== Mediator of RNA polymerase II transcription subunit 6 (MED6), Drosophila melanogaster ==

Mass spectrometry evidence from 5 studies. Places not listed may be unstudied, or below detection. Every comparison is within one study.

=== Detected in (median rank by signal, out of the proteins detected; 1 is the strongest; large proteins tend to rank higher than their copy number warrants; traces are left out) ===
* S2R+ cells: no. 2900 of 4200 (1 study)

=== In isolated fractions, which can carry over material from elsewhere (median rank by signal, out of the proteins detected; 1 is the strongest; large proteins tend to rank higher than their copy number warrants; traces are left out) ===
* embryo, nuclear matrix: no. 320 of 1300 (1 study)
* embryo, nucleus: no. 610 of 3600 (1 study)

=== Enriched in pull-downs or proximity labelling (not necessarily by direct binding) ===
* streptavidin pull-downs from testes lysates of Drosophila expressing GFP nanobody-TurboID; Cmb:GFP with GFP nanobody-TurboID vs flies without Cmb:GFP: 2.3-fold (n=3)

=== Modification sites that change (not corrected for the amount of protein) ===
* K234 SUMOylation (diGly remnant on lysine) (Q8MSX2): ovaries of adult Drosophila melanogaster, Ni-affinity purified and K-GG enriched; 6xHis-SUMO-TR pull-down vs wild-type control pull-down: quantified only in His-SUMO (n=3)